AOC (Allene oxide cyclase, chloroplastic) in Oryza sativa

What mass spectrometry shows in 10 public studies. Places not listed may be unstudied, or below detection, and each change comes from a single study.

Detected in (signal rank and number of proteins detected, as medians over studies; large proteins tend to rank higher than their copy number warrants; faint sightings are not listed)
• leaf | #560 of 6800 (6 studies, 370 to 1500)
• seedling | #500 of 4200 (1 study)
• leaf (Oryza sativa with Magnaporthe oryzae) | #640 of 2300 (1 study)
• shoot | #880 of 4300 (1 study)
• shoot (Oryza sativa with Rhizoctonia solani) | #890 of 4300 (1 study)
• leaf (Oryza sativa with Schizotetranychus oryzae) | #330 of 510 (1 study)
• cultured cells | #660 of 1900 (1 study)
• seed | #3500 of 6000 (1 study)

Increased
• leaves of greenhouse-grown Oryza sativa cv. Nipponbare plants; Schizotetranychus oryzae infestation vs control: 2.2x (n=3)

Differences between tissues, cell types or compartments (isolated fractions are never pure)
• Oryza sativa; seed vs leaf: 3.4x lower (n=3)